== Proteome of a miaA deletion mutant versus wild-type Escherichia coli UTI89 ==

MiaA prenylates adenosine-37 in tRNAs that decode codons starting with U, a modification needed for accurate and efficient translation. In E. coli K-12, efficient translation of the RNA chaperone Hfq and the stress sigma factor RpoS depends on MiaA. Here a miaA deletion derivative of the uropathogenic strain UTI89 was compared with its wild-type parent, both grown in LB to mid-log phase.

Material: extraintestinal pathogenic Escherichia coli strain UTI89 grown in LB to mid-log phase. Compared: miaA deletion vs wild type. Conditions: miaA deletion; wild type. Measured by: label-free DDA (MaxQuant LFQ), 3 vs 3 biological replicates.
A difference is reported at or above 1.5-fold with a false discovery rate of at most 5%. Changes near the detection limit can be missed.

Of 1315 proteins tested, 76 were higher and 153 lower in “miaA deletion” than in “wild type”.

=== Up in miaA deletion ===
- Probable transcriptional regulator LrhA (lrhA) [7.3×, 3/3 agree]
- SH3b domain-containing protein (ygiM) [5.1×, 3/3 agree]
- Uncharacterized protein (ydiY) [4.9×, 3/3 agree]
- HTH LytTR-type domain-containing protein (UTI89_C4899) [3.8×, 3/3 agree]
- Putative DEOR-type transcriptional regulator (UTI89_C1556) [3.7×, 3/3 agree]
- Multidrug resistance protein MdtK (mdtK) [3.1×, 3/3 agree]
- Phenylalanine--tRNA ligase alpha subunit (pheS) [2.6×, 3/3 agree]
- Dynamin-type G domain-containing protein (UTI89_C2268) [2.6×, 3/3 agree]
- Subunit of oxygen-insensitive NADPH nitroreductase (nfsA) [2.4×, 3/3 agree]
- Outer membrane protein F (ompF) [2.4×, 3/3 agree]
- Zinc import ATP-binding protein ZnuC (znuC) [2.4×, 3/3 agree]
- D-methionine transport system permease MetI (metI) [2.3×, 3/3 agree]
- Protein YcgK (ycgK) [2.2×, 3/3 agree]
- Pseudouridine synthase (yciL) [2.1×, 3/3 agree]
- Outer membrane protein 3b (A), protease VII (ompT) [2.1×, 3/3 agree]
- Tyrosine--tRNA ligase (tyrS) [2.1×, 3/3 agree]
- Flagellar M-ring protein (fliF) [2.1×, 3/3 agree]
- Lambdoid prophage DLP12 Bor-like protein (ybcU) [2×, 3/3 agree]
- Phenylalanine--tRNA ligase beta subunit (pheT) [2×, 3/3 agree]
- RCK N-terminal domain-containing protein (ybaL) [2×, 3/3 agree]
- Methionine import ATP-binding protein MetN (metN) [2×, 3/3 agree]
- Uncharacterized protein (yfaZ) [1.9×, 2/2 agree]
- Carbamoyl-phosphate synthase small chain (carA) [1.9×, 3/3 agree]
- NeuE protein (neuE) [1.9×, 3/3 agree]
- Flagellar motor switch protein FliN (fliN) [1.9×, 3/3 agree]
- Adhesin/virulence factor Hek (hek) [1.9×, 3/3 agree]
- Sodium/proline symporter (putP) [1.9×, 3/3 agree]
- Xaa-Pro aminopeptidase (pepP) [1.8×, 3/3 agree]
- Hemolysin A (hlyA) [1.8×, 3/3 agree]
- Lipoprotein (metQ) [1.8×, 3/3 agree]
- Carbon starvation protein A (cstA) [1.8×, 3/3 agree]
- Lipid A 1-diphosphate synthase (lpxT) [1.7×, 3/3 agree]
- Ferritin (ftnA) [1.7×, 3/3 agree]
- Flagellar motor switch protein FliM (fliM) [1.7×, 3/3 agree]
- Iron-sulfur cluster insertion protein ErpA (erpA) [1.7×, 3/3 agree]
- Peptide chain release factor 1 (prfA) [1.7×, 3/3 agree]
- High-affinity zinc uptake system protein ZnuA (znuA) [1.7×, 3/3 agree]
- Periplasmic serine endoprotease DegP-like (degP) [1.7×, 3/3 agree]
- Putative sulfate transporter YchM (ychM) [1.7×, 3/3 agree]
- Flavodoxin 1 (fldA) [1.7×, 3/3 agree]
- Ferric uptake regulation protein (fur) [1.7×, 3/3 agree]
- Phage shock protein A (pspA) [1.6×, 3/3 agree]
- Leucine-responsive regulatory protein (lrp) [1.6×, 3/3 agree]
- Ribosomal silencing factor RsfS (ybeB) [1.6×, 3/3 agree]
- Uncharacterized protein (ybjX) [1.6×, 3/3 agree]
- Superoxide dismutase (sodB) [1.6×, 3/3 agree]
- Probable malate:quinone oxidoreductase (mqo) [1.6×, 3/3 agree]
- tRNA uridine(34) hydroxylase (yceA) [1.6×, 2/2 agree]
- Acyl carrier protein (acpP) [1.6×, 3/3 agree]
- Methyltransf_12 domain-containing protein (UTI89_C0565) [1.6×, 3/3 agree]
- Uncharacterized protein (UTI89_C2272) [1.6×, 3/3 agree]
- Glycerophosphodiester phosphodiesterase, periplasmic (glpQ) [1.6×, 3/3 agree]
- tRNA (cytidine/uridine-2-O-)-methyltransferase TrmJ (lasT) [1.6×, 3/3 agree]
- Carbamoyl-phosphate synthase large chain (carB) [1.6×, 3/3 agree]
- Flagellar biosynthesis protein FlhA (flhA) [1.6×, 3/3 agree]
- PTS system mannitol-specific EIICBA component (mtlA) [1.6×, 3/3 agree]
- Putative glucose-6-phosphate 1-epimerase (yeaD) [1.6×, 3/3 agree]
- Phage shock protein B, putative inner membrane protein (pspB) [1.5×, 3/3 agree]
- RHH_1 domain-containing protein (ybfE) [1.5×, 2/2 agree]
- 3-hydroxydecanoyl-[acyl-carrier-protein] dehydratase (fabA) [1.5×, 3/3 agree]
- Type I site-specific deoxyribonuclease (hsdR) [1.5×, 3/3 agree]
- Diacylglycerol kinase (dgkA) [1.5×, 3/3 agree]
- Large ribosomal subunit protein bL31 (rpmE) [1.5×, 3/3 agree]
- Small ribosomal subunit protein uS11 (rpsK) [1.5×, 3/3 agree]
- Sigma-E factor regulatory protein RseB (rseB) [1.5×, 3/3 agree]
- Translation initiation factor IF-3 (infC) [1.5×, 3/3 agree]
- Putative outer membrane protein (yeaY) [1.5×, 3/3 agree]
- Pseudouridine synthase (rsuA) [1.5×, 3/3 agree]
- RNA chaperone ProQ (proQ) [1.5×, 3/3 agree]
- Biosynthetic arginine decarboxylase (speA) [1.5×, 3/3 agree]

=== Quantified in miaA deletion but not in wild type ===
- Transketolase (UTI89_C4400) [3/3 replicates]
- Putative oxoacyl reductase (UTI89_C4813) [3/3 replicates]
- PTS system glucose-specific EIICB component (UTI89_C4399) [3/3 replicates]
- SIS domain-containing protein (UTI89_C4398) [3/3 replicates]
- GGACT domain-containing protein (ytfP) [3/3 replicates]
- Glutaredoxin (grxC) [3/3 replicates]

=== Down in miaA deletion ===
- Starvation induced outer membrane protein (slp) [13×, 2/2 agree]
- Alpha-1,4 glucan phosphorylase (malP) [9.3×, 3/3 agree]
- Maltodextrin-binding protein (malE) [7×, 2/2 agree]
- NAD/NADP-dependent betaine aldehyde dehydrogenase (betB) [6.2×, 3/3 agree]
- Maltoporin (lamB) [6.1×, 3/3 agree]
- Thymidine phosphorylase (deoA) [6×, 3/3 agree]
- Fructose-bisphosphate aldolase class 1 (UTI89_C2371) [5.1×, 3/3 agree]
- Bifunctional polymyxin resistance protein ArnA (arnA) [4.9×, 3/3 agree]
- Maltose/maltodextrin import ATP-binding protein MalK (malK) [4.3×, 2/2 agree]
- NAD(P)H dehydrogenase (quinone) (UTI89_C1067) [4.3×, 3/3 agree]
- Ornithine carbamoyltransferase (argI) [3.9×, 3/3 agree]
- Uncharacterized protein (yegP) [3.4×, 3/3 agree]
- Glutaredoxin 2 (grxB) [3.3×, 3/3 agree]
- AAA_PrkA domain-containing protein (yeaG) [3.3×, 2/2 agree]
- Modulator of FtsH protease HflC (hflC) [3.3×, 3/3 agree]
- DNA protection during starvation protein (dps) [3.2×, 3/3 agree]
- Hypothetical zinc-type alcohol dehydrogenase-like protein yahK (yahK) [3.2×, 3/3 agree]
- Protein HflK (hflK) [3.1×, 3/3 agree]
- GTPase HflX (hflX) [3×, 3/3 agree]
- Aminomethyltransferase (gcvT) [3×, 3/3 agree]
- RNA-binding protein Hfq (hfq) [2.8×, 3/3 agree]
- Glycogen synthase (glgA) [2.7×, 2/2 agree]
- Glycine dehydrogenase (decarboxylating) (gcvP) [2.6×, 3/3 agree]
- Threonine synthase (thrC) [2.5×, 2/2 agree]
- CobW C-terminal domain-containing protein (yjiA) [2.5×, 3/3 agree]
- FMN_red domain-containing protein (yieF) [2.4×, 2/2 agree]
- Putative YhbH sigma 54 modulator (UTI89_C2931) [2.4×, 3/3 agree]
- Bifunctional beta-keto ester reductase/2,5-diketo-D-gluconate reductase A (dkgA) [2.4×, 2/2 agree]
- Lysine--tRNA ligase (lysU) [2.4×, 3/3 agree]
- Aldehyde dehydrogenase A (aldA) [2.3×, 3/3 agree]
- Aspartate--ammonia ligase (asnA) [2.3×, 3/3 agree]
- CstA N-terminal domain-containing protein (yjiY) [2.3×, 3/3 agree]
- Phosphate-binding protein PstS (pstS) [2.3×, 3/3 agree]
- Lipopolysaccharide core biosynthesis glucosyltransferase I (rfaG) [2.3×, 2/2 agree]
- Outer membrane hemin receptor ChuA (chuA) [2.2×, 3/3 agree]
- Alcohol dehydrogenase, propanol-preferring (adhP) [2.2×, 2/2 agree]
- Glyoxylate/hydroxypyruvate reductase B (ghrB) [2.1×, 3/3 agree]
- DNA-binding protein (stpA) [2.1×, 3/3 agree]
- DNA polymerase I (polA) [2.1×, 3/3 agree]
- Uridine phosphorylase (udp) [2.1×, 3/3 agree]
- Glutathionylspermidine synthase (gsp) [2.1×, 3/3 agree]
- Aminopeptidase N (pepN) [2.1×, 3/3 agree]
- Phosphopentomutase (deoB) [2.1×, 3/3 agree]
- Branched-chain-amino-acid aminotransferase (ilvE) [2.1×, 3/3 agree]
- Qor subunit of quinone oxidoreductase (qor) [2×, 3/3 agree]
- Mannonate dehydratase (uxuA) [2×, 3/3 agree]
- Chorismate pyruvate-lyase (ubiC) [2×, 3/3 agree]
- Uncharacterized protein (elaB) [2×, 3/3 agree]
- Uncharacterized protein (yncE) [2×, 3/3 agree]
- Uncharacterized protein (yjdB) [2×, 3/3 agree]
- Triosephosphate isomerase (tpiA) [2×, 3/3 agree]
- Alanine racemase (dadX) [2×, 3/3 agree]
- Putative rhamnosyltransferase (wciP) [2×, 3/3 agree]
- 6-phospho-beta-glucosidase BglA (bglA) [2×, 3/3 agree]
- 2,3-bisphosphoglycerate-dependent phosphoglycerate mutase (gpmA) [2×, 3/3 agree]
- Proline/betaine transporter (proP) [1.9×, 2/2 agree]
- Putative sugar nucleotide epimerase (yfcH) [1.9×, 2/2 agree]
- Polyphosphate kinase (ppk) [1.9×, 3/3 agree]
- PanD regulatory factor (yhhK) [1.9×, 3/3 agree]
- Protein YeeZ (UTI89_C2289) [1.8×, 3/3 agree]
- Colibactin self-protection protein ClbS (UTI89_C2206) [1.8×, 3/3 agree]
- Fumarate reductase flavoprotein subunit (frdA) [1.8×, 3/3 agree]
- Bacterioferritin (bfr) [1.8×, 2/2 agree]
- PTS enzyme IID, mannose-specific (manZ) [1.8×, 3/3 agree]
- Putative response regulator (UTI89_C4931) [1.8×, 2/2 agree]
- Putative heme/hemoglobin transport protein (chuS) [1.8×, 3/3 agree]
- Aconitate hydratase (acnA) [1.8×, 3/3 agree]
- Acyl-coenzyme A dehydrogenase (fadE) [1.8×, 2/2 agree]
- Hypothetical ABC transporter ATP-binding protein yejF (yejF) [1.8×, 3/3 agree]
- Acetyl-coenzyme A synthetase (acs) [1.8×, 3/3 agree]
- RecBCD enzyme subunit RecC (recC) [1.8×, 2/2 agree]
- Uncharacterized protein (ybaY) [1.8×, 3/3 agree]
- Methionine synthase (metH) [1.8×, 3/3 agree]
- D-amino acid dehydrogenase (dadA) [1.8×, 3/3 agree]
- DUF3313 domain-containing protein (UTI89_C1651) [1.8×, 3/3 agree]
- Glucose-6-phosphate isomerase (pgi) [1.8×, 3/3 agree]
- Nuclear transport factor 2 family protein (UTI89_C4910) [1.8×, 3/3 agree]
- Deoxyribose-phosphate aldolase (deoC) [1.8×, 3/3 agree]
- Transcriptional regulatory protein basR/PmrA (basR) [1.8×, 3/3 agree]
- Trehalose-6-phosphate hydrolase (treC) [1.8×, 3/3 agree]
- Glutamate/aspartate periplasmic binding protein (ybeJ) [1.8×, 3/3 agree]
- Magnesium-transporting ATPase, P-type 1 (mgtA) [1.8×, 3/3 agree]
- Hypothetical oxidoreductase YdhF (ydhF) [1.7×, 2/2 agree]
- Uronate isomerase (uxaC) [1.7×, 2/2 agree]
- Phosphoenolpyruvate carboxylase (ppc) [1.7×, 3/3 agree]
- Aspartate carbamoyltransferase catalytic subunit (pyrB) [1.7×, 3/3 agree]
- Transcriptional regulatory protein (phoP) [1.7×, 3/3 agree]
- Universal stress protein E (ydaA) [1.7×, 3/3 agree]
- Formate C-acetyltransferase (tdcE) [1.7×, 2/2 agree]
- Small heat shock protein IbpA (ibpA) [1.7×, 3/3 agree]
- Regulatory ATPase RavA (ravA) [1.7×, 3/3 agree]
- Histidine biosynthesis bifunctional protein HisB (hisB) [1.7×, 3/3 agree]
- Universal stress protein (uspA) [1.7×, 3/3 agree]
- Putative thioesterase (UTI89_C2207) [1.7×, 2/2 agree]
- 2,3-bisphosphoglycerate-independent phosphoglycerate mutase (yibO) [1.7×, 3/3 agree]
- Putative oxidoreductase YhhX (yhhX) [1.7×, 3/3 agree]
- Uncharacterized protein (yjaG) [1.7×, 3/3 agree]
- Putative conserved protein (UTI89_C4674) [1.7×, 2/2 agree]
- Peptidyl-tRNA hydrolase (pth) [1.6×, 3/3 agree]
- Osmotically inducible lipoprotein E (osmE) [1.6×, 3/3 agree]
- Phospho-2-dehydro-3-deoxyheptonate aldolase (aroG) [1.6×, 3/3 agree]
- Pyruvate kinase (pykF) [1.6×, 3/3 agree]
- Glutamate synthase (gltB) [1.6×, 3/3 agree]
- Purine nucleoside phosphorylase DeoD-type (deoD) [1.6×, 3/3 agree]
- Riboflavin biosynthesis protein RibD (ribD) [1.6×, 3/3 agree]
- PTS system mannose-specific EIIAB component (manX) [1.6×, 3/3 agree]
- Hypothetical oxidoreductase YdgJ (ydgJ) [1.6×, 2/2 agree]
- SelB translation factor (selB) [1.6×, 3/3 agree]
- Formamidopyrimidine-DNA glycosylase (mutM) [1.6×, 3/3 agree]
- L-lactate dehydrogenase (lldD) [1.6×, 3/3 agree]
- Histidine kinase (basS) [1.6×, 3/3 agree]
- Periplasmic serine endoprotease DegP-like (degQ) [1.6×, 3/3 agree]
- Isocitrase (aceA) [1.6×, 3/3 agree]
- Pyridoxal kinase PdxY (pdxY) [1.6×, 3/3 agree]
- 7-alpha-hydroxysteroid dehydrogenase (hdhA) [1.6×, 2/2 agree]
- L-threonine 3-dehydrogenase (tdh) [1.6×, 3/3 agree]
- AMP nucleosidase (ygdH) [1.5×, 3/3 agree]
- Transcription-repair-coupling factor (mfd) [1.5×, 3/3 agree]
- Phosphopantetheine adenylyltransferase (coaD) [1.5×, 3/3 agree]
- Glucarate dehydratase (gudD) [1.5×, 3/3 agree]
- Asparagine synthase (glutamine-hydrolyzing) (asnB) [1.5×, 3/3 agree]
- ADP-heptose--lps heptosyltransferase II involved in lipopolysaccharide core biosynthesis (rfaF) [1.5×, 3/3 agree]
- ATP-dependent clp protease ATP-binding subunit clpA (clpA) [1.5×, 3/3 agree]
- D-erythro-7,8-dihydroneopterin triphosphate epimerase (folX) [1.5×, 3/3 agree]
- Ribose import ATP-binding protein RbsA (rbsA) [1.5×, 3/3 agree]
- 2-amino-3-ketobutyrate coenzyme A ligase (kbl) [1.5×, 3/3 agree]

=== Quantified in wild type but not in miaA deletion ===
- Glutamate decarboxylase (gadB) [3/3 replicates]
- Glutamate/gamma-aminobutyrate antiporter (xasA) [3/3 replicates]
- CadA, subunit of lysine decarboxylase (cadA) [3/3 replicates]
- Phosphoenolpyruvate--glycerone phosphotransferase (ycgC) [3/3 replicates]
- Malate synthase G (glcB) [3/3 replicates]
- Major pilin subunit PapA (papA) [3/3 replicates]
- UDP-4-amino-4-deoxy-L-arabinose--oxoglutarate aminotransferase (arnB) [3/3 replicates]
- Transketolase (tktB) [3/3 replicates]
- Uncharacterized protein (yibL) [3/3 replicates]
- Bifunctional aspartokinase/homoserine dehydrogenase (thrA) [3/3 replicates]
- 4-aminobutyrate aminotransferase (gabT) [3/3 replicates]
- Succinylornithine transaminase (astC) [3/3 replicates]
- MurR/RpiR family transcriptional regulator (UTI89_C4401) [3/3 replicates]
- Cyclopropane fatty acyl phospholipid synthase (cfa) [3/3 replicates]
- Hypothetical oxidoreductase YgjR (ygjR) [3/3 replicates]
- Cytosine deaminase (codA) [3/3 replicates]
- Aldehyde dehydrogenase B (Lactaldehyde dehydrogenase) (aldB) [3/3 replicates]
- Fatty acid oxidation complex subunit alpha (fadB) [3/3 replicates]
- Glutarate 2-hydroxylase (glaH) [3/3 replicates]
- Lipopolysaccharide core heptose(I) kinase (rfaP) [3/3 replicates]
- Dihydroxy-acid dehydratase (ilvD) [3/3 replicates]
- Uncharacterized protein (UTI89_C5086) [3/3 replicates]
- [NADP+] succinate-semialdehyde dehydrogenase (gabD) [3/3 replicates]
- Periplasmic chaperone protein FimC (fimC) [3/3 replicates]
- Acid stress chaperone HdeA (hdeA) [3/3 replicates]
- Potential molybdenum-pterin-binding-protein (UTI89_C3095) [3/3 replicates]
- Na(+)-translocating NADH-quinone reductase subunit C (nqrC) [3/3 replicates]

Hfq is lower in the mutant, as is a set of stationary-phase and stress proteins such as Dps, Slp and BetB. The acid-resistance enzymes GadB and CadA and the GadC antiporter (here named XasA) were detected only in wild type. Maltose-system proteins (MalE, MalK, LamB, MalP) also fall, whereas several aminoacyl-tRNA ligase subunits and the regulator LrhA rise. The mutant is a single deletion strain, so some changes could reflect slower growth rather than direct effects on decoding.